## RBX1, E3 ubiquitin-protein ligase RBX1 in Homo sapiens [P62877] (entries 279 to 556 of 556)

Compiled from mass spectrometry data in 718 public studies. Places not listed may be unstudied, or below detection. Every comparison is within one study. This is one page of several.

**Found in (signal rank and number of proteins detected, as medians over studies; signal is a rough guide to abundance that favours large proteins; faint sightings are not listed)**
• iPSC-derived endothelial cells [rank 2600 of 6700 (1 study)]
• DLD-1 cells [rank 2400 of 5600 (6 studies, 1800 to 4400)]
• H1299 cells [rank 2700 of 7300 (3 studies, 1300 to 4400)]
• SK-N-SH cells (Homo sapiens with Japanese encephalitis virus) [rank 1800 of 3200 (1 study)]
• HepaRG cells [rank 1600 of 2400 (1 study)]
• keratinocytes [rank 2100 of 4100 (6 studies, 1500 to 2300)]
• HaCaT cells [rank 2500 of 6200 (4 studies, 1100 to 4700)]
• DKFZ-BT40 cells [rank 2400 of 5600 (1 study)]
• regulatory T cells [rank 1800 of 3100 (1 study)]
• urothelial tumor cells [rank 2000 of 3700 (1 study)]
• SKOV3-IP1 cells [rank 2600 of 6300 (1 study)]
• H441 cells [rank 2800 of 7600 (3 studies, 1600 to 3000)]
• monocytes [rank 2000 of 3900 (1 study)]
• left atrial appendage [rank 1500 of 2200 (1 study)]
• NT2-D1 cells [rank 2300 of 4800 (1 study)]
• monocyte-derived macrophages [rank 2500 of 5700 (6 studies, 1000 to 3500)]
• HLE-B3 cells [rank 2200 of 4600 (1 study)]
• OCI-AML3 cells [rank 2100 of 4200 (2 studies, 1800 to 2500)]
• high-grade glioma [rank 2200 of 4600 (1 study)]
• pericytes (Homo sapiens with Human immunodeficiency virus 1 with Severe acute respiratory syndrome coronavirus 2) [rank 2700 of 6500 (1 study)]
• BLM cells [rank 2900 of 7700 (1 study)]
• brain microvascular endothelial cells [rank 2300 of 4900 (5 studies, 1500 to 2700)]
• IMR-32 cells [rank 1900 of 3200 (1 study)]
• MDA-MB-468 cells [rank 2100 of 4000 (3 studies, 2000 to 3000)]
• ERα-CALUX cells [rank 2300 of 4700 (1 study)]
• A549-ACE2 cells (Homo sapiens with Severe acute respiratory syndrome-related coronavirus) [rank 2500 of 5700 (1 study)]
• MDA-MB-415 cells [rank 2100 of 4000 (1 study)]
• OE19 cells [rank 1900 of 3200 (1 study)]
• brainstem [rank 2100 of 4000 (1 study)]
• CD34+ hematopoietic stem/progenitor cells [rank 2800 of 7000 (1 study)]
• 22Rv1 cells [rank 2600 of 6000 (3 studies, 850 to 2600)]
• pericytes (Homo sapiens with Severe acute respiratory syndrome coronavirus 2) [rank 2700 of 6500 (1 study)]
• RH36 cells [rank 2200 of 4300 (1 study)]
• myospheres [rank 1700 of 2500 (1 study)]
• JeKo-1 cells [rank 2500 of 5500 (1 study)]
• diffuse intrinsic pontine glioma cells [rank 2100 of 3800 (1 study)]
• OECM-1 cells [rank 2800 of 6700 (1 study)]
• LGG275 astrocytoma cells [rank 2500 of 5300 (1 study)]
• LS174T cells [rank 2400 of 4700 (2 studies, 2100 to 2600)]
• A431/CCKBR cells [rank 2000 of 3500 (1 study)]
• DKFZ-BT66 cells [rank 2600 of 5700 (1 study)]
• AML blasts [rank 2600 of 5800 (2 studies, 2300 to 2900)]
• Huh7 cells (Homo sapiens with Severe acute respiratory syndrome coronavirus 2) [rank 3000 of 7600 (1 study)]
• uterine fluid [rank 1700 of 2400 (1 study)]
• H1944 cells [rank 1800 of 2700 (1 study)]
• macrophages [rank 2100 of 3600 (2 studies, 1600 to 2500)]
• fibroblastic foci [rank 1800 of 2700 (1 study)]
• hepatocytes [rank 2300 of 4500 (3 studies, 1900 to 2600)]
• bone marrow plasma cells [rank 2500 of 4900 (2 studies, 2400 to 2500)]
• C3A cells [rank 2100 of 3400 (1 study)]
• pheochromocytoma cells [rank 2100 of 3600 (1 study)]
• astrocytes [rank 2400 of 4800 (2 studies, 2000 to 2900)]
• MRC-5 cells [rank 2100 of 3500 (1 study)]
• U937 cells [rank 2500 of 4900 (5 studies, 2300 to 4400)]
• BT40 cells [rank 2400 of 4600 (1 study)]
• hepatic stellate cells [rank 2800 of 6400 (1 study)]
• urothelial tumoroids [rank 2200 of 3800 (1 study)]
• sonicate fluid [rank 1900 of 2700 (1 study)]
• SK-MEL-147 cells [rank 3200 of 8000 (1 study)]
• naive pluripotent stem cells [rank 2300 of 4300 (1 study)]
• N/TERT keratinocytes [rank 2500 of 4700 (1 study)]
• internal thoracic artery endothelial cells [rank 2000 of 3000 (1 study)]
• KMS-34 cells [rank 2500 of 4700 (1 study)]
• CD34+ bone marrow cells [rank 2300 of 4100 (1 study)]
• endothelial cells [rank 2400 of 4300 (1 study)]
• BeWo b30 cells [rank 2300 of 4000 (1 study)]
• HSMM-C3 cells [rank 2300 of 4100 (1 study)]
• neutrophils [rank 2100 of 3200 (1 study)]
• GAMG cells [rank 3000 of 7000 (2 studies, 2500 to 3600)]
• Ewing sarcoma cells [rank 3100 of 7300 (1 study)]
• NCI-H1975 cells [rank 3300 of 7900 (1 study)]
• SiHa cells (Homo sapiens with Human papillomavirus type 16) [rank 2300 of 3900 (1 study)]
• blood neutrophils [rank 2300 of 4000 (5 studies, 950 to 2600)]
• UM-UC-3 cells [rank 2700 of 5200 (1 study)]
• astrocytes (Homo sapiens with Severe acute respiratory syndrome coronavirus 2) [rank 2800 of 5600 (1 study)]
• astrocytes (Homo sapiens with Human immunodeficiency virus 1 with Severe acute respiratory syndrome coronavirus 2) [rank 2800 of 5600 (1 study)]
• RPMI-8226 cells [rank 2900 of 6200 (2 studies, 2700 to 3200)]
• left ventricle [rank 2900 of 6200 (3 studies, 2100 to 3900)]
• NCI-H838 cells [rank 2100 of 3100 (1 study)]
• peripheral blood leukemia cells [rank 2800 of 5600 (3 studies, 2500 to 3000)]
• kidney [rank 2100 of 3000 (1 study)]
• tumor pericytes [rank 2800 of 5600 (1 study)]
• cerebral cortex [rank 3000 of 6200 (2 studies, 2100 to 3800)]
• prostate cancer cells [rank 3500 of 8400 (2 studies, 3200 to 3800)]
• bone marrow stromal stem cells [rank 2300 of 3700 (1 study)]
• synovial fibroblasts [rank 3000 of 6000 (1 study)]
• KG-1a cells [rank 3000 of 6000 (1 study)]
• neuroepithelial stem cells [rank 2200 of 3200 (1 study)]
• liver [rank 2800 of 5200 (6 studies, 1400 to 4700)]
• U-87 MG cells [rank 3300 of 7400 (1 study)]
• breast [rank 3300 of 7300 (1 study)]
• heart left ventricle [rank 3200 of 6800 (2 studies, 2400 to 4000)]
• SK-MEL-28 cells [rank 3200 of 7000 (2 studies, 1800 to 4700)]
• OCI-AML2 cells [rank 2800 of 5200 (2 studies, 2100 to 3500)]
• SK-N-BE(2) cells (Homo sapiens with Human alphaherpesvirus 3) [rank 2900 of 5600 (1 study)]
• myoblasts (Homo sapiens with Zika virus) [rank 2200 of 3300 (1 study)]
• MUTZ-3 cells [rank 2500 of 4200 (1 study)]
• DU145 cells [rank 3100 of 6000 (1 study)]
• enteroids [rank 3100 of 6300 (1 study)]
• U1 cells (Homo sapiens with Human immunodeficiency virus 1) [rank 3200 of 6400 (1 study)]
• right atrium [rank 2900 of 5200 (2 studies, 2300 to 3500)]
• premotor cortex [rank 2400 of 3700 (1 study)]
• A549 cells (Homo sapiens with Severe acute respiratory syndrome coronavirus 2) [rank 2700 of 4500 (1 study)]
• CHME3 cells [rank 2400 of 3800 (1 study)]
• pancreatic duct-like organoids [rank 2800 of 5000 (2 studies, 2500 to 3100)]
• pancreatic islets [rank 2700 of 4700 (1 study)]
• urinary bladder [rank 2700 of 4600 (1 study)]
• cortical organoids [rank 2600 of 4100 (2 studies, 2300 to 2800)]
• MOLT-4 cells [rank 2900 of 5000 (1 study)]
• A549 cells (Homo sapiens with Influenza A virus) [rank 3700 of 8600 (3 studies, 2800 to 5200)]
• embryonic stem cells [rank 3600 of 8100 (4 studies, 630 to 6500)]
• heart [rank 2700 of 4300 (2 studies, 2500 to 2800)]
• peripheral blood mononuclear cells [rank 3300 of 6600 (1 study)]
• A-498 cells [rank 3000 of 5300 (2 studies, 1500 to 4500)]
• TT cells [rank 3700 of 8100 (1 study)]
• Ishikawa cells [rank 2600 of 3900 (1 study)]
• primary hepatocytes [rank 3000 of 5400 (2 studies, 2600 to 3500)]
• OCI-AML5 cells [rank 3200 of 5900 (1 study)]
• H4 cells [rank 3000 of 5100 (1 study)]
• CD4+CCR6+ T cells [rank 2900 of 5000 (1 study)]
• HFF-1 cells (Homo sapiens with Human betaherpesvirus 5) [rank 3000 of 5100 (1 study)]
• kidney cortex [rank 3300 of 6200 (1 study)]
• iPSC-derived macrophages [rank 3400 of 6400 (2 studies, 2600 to 4200)]
• bone marrow mesenchymal stromal cells [rank 3200 of 5800 (1 study)]
• iPSC-derived cardiac cells [rank 3500 of 6800 (1 study)]
• A549-hACE2 cells [rank 3400 of 6700 (1 study)]
• A549-hACE2 cells (Homo sapiens with Severe acute respiratory syndrome coronavirus 2) [rank 3500 of 6700 (1 study)]
• colon mucosa [rank 2700 of 4200 (1 study)]
• C-28/I2 cells [rank 2600 of 3800 (1 study)]
• fibroblasts [rank 3500 of 6800 (5 studies, 1300 to 4300)]
• Kasumi-1 cells [rank 2800 of 4500 (1 study)]
• lung tumor [rank 3500 of 6600 (3 studies, 3100 to 3800)]
• SD-1 cells [rank 3300 of 5700 (1 study)]
• BT-549 cells [rank 3700 of 7500 (1 study)]
• Ewing sarcoma xenograft tumors (Homo sapiens with Mus musculus) [rank 3300 of 5600 (1 study)]
• A549-ACE2 cells (Homo sapiens with Severe acute respiratory syndrome coronavirus 2) [rank 3300 of 5700 (3 studies, 2800 to 3800)]
• foreskin fibroblasts [rank 3100 of 5100 (2 studies, 1800 to 4400)]
• PLB-985 cells [rank 3400 of 5900 (1 study)]
• HFFF-TERT fibroblasts (Homo sapiens with Human betaherpesvirus 5) [rank 3900 of 7800 (1 study)]
• fibroblasts (Homo sapiens with Human betaherpesvirus 5) [rank 3700 of 6900 (1 study)]
• bladder cancer cell lines [rank 3100 of 4900 (1 study)]
• RKO cells [rank 3200 of 5200 (7 studies, 660 to 3800)]
• nasal epithelium ALI culture [rank 2900 of 4300 (1 study)]
• A549-ACE2 cells [rank 3400 of 5700 (3 studies, 2200 to 3700)]
• pancreatic cancer cells [rank 3600 of 6300 (1 study)]
• induced hepatocytes [rank 3500 of 5900 (1 study)]
• AC16 cells (Homo sapiens with Severe acute respiratory syndrome coronavirus 2) [rank 3000 of 4400 (1 study)]
• osteosarcoma cells [rank 3900 of 7100 (1 study)]
• ML-2 cells [rank 3600 of 5800 (1 study)]
• giant cell tumor of bone cells [rank 4000 of 7000 (1 study)]
• valve interstitial cells [rank 4100 of 7600 (1 study)]
• EOL-1 cells [rank 3700 of 5900 (1 study)]
• KG-1 cells [rank 3700 of 6000 (1 study)]
• LS1034 cells [rank 4300 of 7900 (1 study)]
• NB4 cells [rank 3800 of 6000 (1 study)]
• liver spheroids [rank 3800 of 5900 (1 study)]
• A549 cells (Homo sapiens with Human adenovirus C serotype 5) [rank 3700 of 5600 (1 study)]
• AMO-1 cells [rank 3600 of 5300 (1 study)]
• retinal pigment epithelium [rank 4100 of 7100 (1 study)]
• cancer cell lines [rank 4200 of 7300 (1 study)]
• choroid plexus organoids [rank 3900 of 6300 (1 study)]
• stem cell-derived cerebral organoids [rank 3700 of 5600 (1 study)]
• medulloblastoma [rank 4200 of 7200 (1 study)]
• bone marrow mesenchymal stem cells [rank 4200 of 7100 (1 study)]
• NALM-6 cells [rank 4500 of 8100 (1 study)]
• 1321N1 cells [rank 5200 of 11000 (1 study)]
• luminal progenitor cells [rank 3900 of 5800 (1 study)]
• LS180 cells [rank 5300 of 11000 (1 study)]
• COR-L24 cells [rank 4700 of 8500 (1 study)]
• cervical squamous cell carcinoma cells [rank 4100 of 6300 (1 study)]
• osteoblasts [rank 4400 of 7100 (1 study)]
• KM12L4a cells [rank 3900 of 5600 (1 study)]
• fibroblasts (Homo sapiens with Murine respirovirus) [rank 4600 of 7300 (1 study)]
• prefrontal cortex [rank 5200 of 8500 (1 study)]
• SU.86.86 cells [rank 5100 of 7900 (1 study)]
• metastatic pancreatic ductal adenocarcinoma tumor [rank 4800 of 7000 (1 study)]
• N/TERT-1 keratinocytes [rank 4800 of 6900 (1 study)]
• KYSE-270 cells [rank 5300 of 8300 (1 study)]
• SNU-C5 cells (Homo sapiens with Escherichia coli) [rank 6300 of 9100 (1 study)]

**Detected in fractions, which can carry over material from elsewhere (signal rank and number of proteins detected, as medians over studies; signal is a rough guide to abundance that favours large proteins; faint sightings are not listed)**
• MDA-MB-231 cells, cytosol [rank 290 of 4200 (1 study)]
• BEAS-2B cells, nucleus [rank 350 of 3600 (1 study)]
• HEK293T cells, gel filtration complex fractions [rank 320 of 1500 (1 study)]
• MDA-MB-231 cells, membranes [rank 600 of 4300 (1 study)]
• BEAS-2B cells, cytoplasm [rank 630 of 3800 (1 study)]
• foreskin fibroblasts, cytoplasm [rank 830 of 5900 (1 study)]
• iPSC-derived motor neurons, synaptosomes [rank 740 of 3300 (1 study)]
• neuroblastoma xenograft, plasma membrane [rank 890 of 4400 (1 study)]
• MDA-MB-231 cells, nucleus [rank 910 of 4600 (1 study)]
• NGP cells, plasma membrane [rank 990 of 5500 (1 study)]
• foreskin fibroblasts, nucleus [rank 1100 of 4500 (1 study)]
• IMR-5 cells, plasma membrane [rank 1100 of 4500 (1 study)]
• SH-SY5Y cells, plasma membrane [rank 1400 of 4600 (1 study)]

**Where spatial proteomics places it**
• nucleus [NCI-H1975 cells]
• ribosome [iNeurons]
• cytosol [HaCaT cells]

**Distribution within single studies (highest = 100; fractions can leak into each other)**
• KG-1a cells 100, SD-1 cells 85, OCI-AML5 cells 84, PLB-985 cells 84, down to SET-2 cells 19
• TT cells 100, COR-L24 cells 56, SU.86.86 cells 35, KYSE-270 cells 31
• white adipose tissue 100, stromal vascular fraction 93
• PH5CH-LTm cells 100, PH5CM-LTb1 cells 87, SNU-182 cells 76, SNU-387 cells 74, down to HepG2 cells 44
• NCI-H23 cells culture medium 100, NCI-H1437 cells culture medium 59, NCI-H1975 cells culture medium 48
• KURAMOCHI cells 100, A2780 cells 77, CaOV3 cells 75, ES-2 cells 74, down to NIH:OVCAR-3 cells 46
• fractions of neural stem cells: cytosol 100, whole 87, nucleus 45

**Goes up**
• human stem cell-derived lung alveolar type II epithelial cells; nsp15 H235A EndoU mutant vs wild-type SARS-CoV-2 (72 h): 1.9x (n=3)
• human stem cell-derived lung alveolar type II epithelial cells; nsp15 K290A EndoU mutant vs wild-type SARS-CoV-2 (72 h): 2.2x (n=3)
• surgically resected breast tissue from patients with triple-negative breast cancer; triple-negative breast tumor vs matched adjacent non-tumor tissue: 1.9x (n=9)
• human Calu-3 cells; SARS-CoV-2 infection (24 h) vs mock: 1.4x (n=3)
• human Calu-3 lung adenocarcinoma cells; alpha variant SARS-CoV-2 (3 days) vs not infected: 1.8x (n=3)
• human Calu-3 lung adenocarcinoma cells; ancestral SARS-CoV-2 (7 days) vs not infected: 1.6x (n=3)
• human cerebral organoids derived from stem cells; day 43 vs day 0 of differentiation: 1.9x (n=4)
• human cerebral organoids derived from stem cells; day 70 vs day 0 of differentiation: 1.9x (n=4)
• human HEK293T cells; abasic-modified miR-34a vs negative control siRNA: 2x (n=5)
• immature hepatocytes (day 16 of differentiation) derived from human embryonic stem cells; HNF4A DNA-binding domain deletion vs wild type, at day 16: 1.6x (n=4)
• human HT-1080 fibrosarcoma cells; miR-940 overexpression vs control pre-miR transfection: 1.6x (n=4)
• laser-microdissected inner epidermis (excluding stratum corneum) of human skin biopsies; lesional psoriasis skin vs healthy control skin: 1.7x (n=8)
• human MDA-MB-231BR breast cancer cells; Plasmax vs DMEM culture medium: quantified only in Plasmax (n=3)
• in vitro polarized macrophages derived from blood monocytes of healthy donors; M1 polarization (LPS + IFN-gamma) vs M2 polarization (IL-4 + IL-13): 3.7x (n=3)
• human THP-1 cells; Semliki Forest virus infection vs mock: 2.3x (n=4)

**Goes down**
• primary B cells isolated from human peripheral blood and cultured; EBV infection (4 days) vs uninfected: 1.5x (n=3)
• primary B cells isolated from human peripheral blood and cultured; EBV infection (7 days) vs uninfected: 1.6x (n=3)
• primary B cells isolated from human peripheral blood and cultured; EBV infection (14 days) vs uninfected: 1.8x (n=3)
• human bone marrow reticulocytes vs human circulating reticulocytes isolated from peripheral blood; bone marrow (immature) reticulocytes vs circulating reticulocytes: 5.1x (n=4)
• human neocortex-derived neuroepithelial stem cell cultures; 60 days of differentiation vs undifferentiated stem cells: 1.7x (n=3)
• human neocortex-derived neuroepithelial stem cell cultures; 90 days of differentiation vs undifferentiated stem cells: 1.9x (n=3)
• human HAP1 wild-type cells; IFNγ vs untreated: 1.6x (n=3)
• human HEK293T cells; MG132 vs DMSO in cysteine-free medium: 1.7x (n=4)
• human induced pluripotent stem cells undergoing hepatogenic differentiation; day 12 of HC3X differentiation vs day 0 undifferentiated: 1.8x (n=4)
• human induced pluripotent stem cells undergoing hepatogenic differentiation; day 20 of HC3X differentiation vs day 0 undifferentiated: 1.9x (n=4)
• immortalized human gingival keratinocyte HGEK-16 cells; HK83 Δtle5 Δglh vs wild-type HK83, both with A. actinomycetemcomitans JP2: 2.4x (n=6)
• secreted proteins in serum-free conditioned medium of human HS-5 bone marrow stromal cells; LYN knockout vs wild type: quantified only in LYN WT (n=3)
• human KOLF2.1J iPSCs differentiated into neurons in culture; day 7 of neuronal differentiation vs undifferentiated iPSCs: 1.8x (n=5)
• human KOLF2.1J iPSCs differentiated into neurons in culture; day 28 of neuronal differentiation vs undifferentiated iPSCs: 1.9x (n=5)
• human NGN3-inducible iPSC-derived neurons (NGN3m line) differentiated in culture; day 5 vs day 0 of doxycycline-induced NGN3 differentiation: 1.7x (n=3)
• human NGN3-inducible iPSC-derived neurons (NGN3m line) differentiated in culture; day 5 vs day 3 of doxycycline-induced NGN3 differentiation: 1.7x (n=3)
• human Ff-I01 iPSCs differentiated into hepatocyte-like cells in 2D culture; day 4 of differentiation vs day 0 iPSCs: 1.4x (n=2)
• human Ff-I01 iPSCs differentiated into hepatocyte-like cells in 2D culture; day 7 of differentiation vs day 0 iPSCs: 1.8x (n=3)
• human Ff-I01 iPSCs differentiated into hepatocyte-like cells in 2D culture; day 9 of differentiation vs day 0 iPSCs: 1.8x (n=3)
• human Ff-I01 iPSCs differentiated into hepatocyte-like cells in 2D culture; day 11 of differentiation vs day 0 iPSCs: 1.6x (n=3); this study has 3 more such comparisons
• human MCF-7 breast cancer cells; FGF2 (24 h) vs control: 2x (n=3)
• human MCF-7 breast cancer cells; FGF4 (24 h) vs control: 1.7x (n=3)
• human MiaPaCa-2 pancreatic cancer cells; WEHI-092 (10 µM, 24 h) vs DMSO: 1.6x (n=5)
• human MM.1S multiple myeloma cells; YKL-06-102 (24 h) vs DMSO: 1.3x (n=2)
• human OCI-Ly8 diffuse large B cell lymphoma cells; DOT1L inhibitor plus EZH2 inhibitor vs DMSO: 1.5x (n=4)
• human ReNcell neural stem cells differentiated into neurons; day 18 vs day 0 of neuronal induction, 2D culture: 1.6x (n=2)
• human VCaP prostate cancer cells after 2 days in hormone-deprived medium; 1 nM R1881 for 28 h vs DMSO: 1.6x (n=3)

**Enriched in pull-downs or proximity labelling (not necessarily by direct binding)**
• anti-FLAG pull-downs from human BT-12 atypical teratoid rhabdoid tumor cells; 3xFLAG-AMBRA1 pull-down vs 3xFLAG alone: 13x (n=5)
• anti-FLAG pull-downs from human BT-12 atypical teratoid rhabdoid tumor cells; 3xFLAG-AMBRA1 pull-down vs 3xFLAG alone, both with pevonedistat: 5.5x (n=5)
• anti-FLAG pull-downs from human BT-16 atypical teratoid rhabdoid tumor cells; 3xFLAG-AMBRA1 pull-down vs 3xFLAG alone: 4.4x (n=5)
• anti-FLAG pull-downs from human BT-16 atypical teratoid rhabdoid tumor cells; 3xFLAG-AMBRA1 pull-down vs 3xFLAG alone, both with pevonedistat: 3.8x (n=5)
• anti-FLAG pull-downs from human CHLA-06 atypical teratoid rhabdoid tumor cells; 3xFLAG-AMBRA1 pull-down vs 3xFLAG alone, both with pevonedistat: 3.1x (n=5)
• anti-FLAG pull-downs from human CHLA-266 atypical teratoid rhabdoid tumor cells; 3xFLAG-AMBRA1 pull-down vs 3xFLAG alone: 3.7x (n=5)
• anti-FLAG pull-downs from human CHLA-266 atypical teratoid rhabdoid tumor cells; 3xFLAG-AMBRA1 pull-down vs 3xFLAG alone, both with pevonedistat: 7.3x (n=5)
• GFP pull-downs from human cells; full-length MKLP2-GFP pull-down vs GFP alone: 3.5x (n=3)
• GFP-Trap pull-downs from chromatin-enriched extracts of human HCT116 cells; CSA-mClover pull-down vs untagged parental cell pull-down, untreated cells: 21x (n=2)
• GFP-Trap pull-downs from chromatin-enriched extracts of human HCT116 cells; CSA-mClover pull-down vs untagged parental cell pull-down, UV-irradiated cells: 21x (n=2)
• streptavidin pull-downs from human HCT116 cells; PSMB4-tagged pull-down vs untagged wild-type control, not crosslinked: 2.9x (n=3)
• streptavidin pull-downs from human HEK293 cells; BirA*Flag-tLT330 pull-down vs BirA*Flag alone: 3x (n=3)
• streptavidin pull-downs from human HEK293 cells; tLT330-BirA*Flag pull-down vs BirA*Flag alone: 4.9x (n=3)
• GFP-Trap pull-downs from human HEK293 cells overexpressing EGFP-tagged constructs; EGFP-MAST1 truncation mast168 pull-down vs EGFP alone: 10x (n=3)
• anti-GFP pull-downs from human HEK293T cells transiently expressing GFP-fusion proteins; GFP-TRIB2 pull-down vs GFP alone: 4.5x (n=3)
• streptavidin pull-downs from human HEK293T cells; miniTurbo-CSNK1G1 (30 min biotin) vs miniTurbo-V5 alone (60 min biotin): quantified only in CK1γ1 bait (n=3)
• anti-FLAG/STREP affinity purifications from human HEK293T cells; FLAG-STREP-Elongin-C/MYC-Elongin-B pull-down vs FLAG-STREP empty vector pull-down: quantified only in Elongin-C bait (n=3)
• Strep-Tactin pull-downs from human HEK293T cells; AKAP2 pull-down vs empty vector pull-down: 3.4x (n=3)
• anti-FLAG pull-downs from mitochondria of human HEK293T cells; TOMM22-FLAG pull-down vs empty vector pull-down, both after tBu-PhoX crosslinking: quantified only in TOMM22-FLAG crosslinked (n=5)
• anti-FLAG pull-downs from human Huh7 cells; ATG7(2) pull-down vs empty vector pull-down: 2x (n=3)
• anti-galectin-9 immunoprecipitates from human monocyte-derived dendritic cells vs anti-IgG isotype control immunoprecipitates from human monocyte-derived dendritic cells; galectin-9 IP vs isotype IgG IP: quantified only in Gal9 IP (n=3)
• streptavidin pull-downs from patient-derived glioblastoma culture U3017MG; endocytosed biotinylated capture vs control capture, hypoxia: quantified only in Endocytosed hypoxia (n=3)
• anti-FLAG pull-downs from human U2OS cells overexpressing N-terminally FLAG-tagged constructs; FLAG-MRG15 wild type pull-down vs empty vector, 1 h after UV: quantified only in WT UV (n=2)

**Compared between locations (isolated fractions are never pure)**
• Homo sapiens CD4+ T cells; nucleus vs cytosol, resting cells: 1.9x lower (n=3)
• Homo sapiens CD4+ T cells; membrane/organelle fraction vs cytosol, resting cells: 2x lower (n=3)
• Homo sapiens; HepG2 cells vs PH5CH hepatocytes: 1.6x lower (n=3)
• Homo sapiens; HUVECs vs iPSCs: 2.1x higher (n=3)
• extracellular vesicles from conditioned medium of human Jurkat cells; 100,000 g pellet vs 10,000 g pellet: quantified only in 10K pellet (n=3)
• Homo sapiens; KURAMOCHI vs NIHOVCAR3 cells: 2x higher (n=6)
• human neural stem cells; nucleus vs whole cell input: 1.7x lower (n=4)
• human neural stem cells; nucleus vs cytosol: 1.9x lower (n=4)
• Homo sapiens; RKO cells vs iPSCs: 1.5x higher (n=3)

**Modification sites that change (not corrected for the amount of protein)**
• T9 phosphorylation (P62877): human BL-2 Burkitt lymphoma cells; 30 min anti-IgM stimulation vs unstimulated, both with DMSO solvent: 1.7x lower (n=2)
• T9 phosphorylation (P62877): human cardiac myocytes (HCM) in culture; 10% serum (10 min) vs untreated: 2.2x higher (n=4)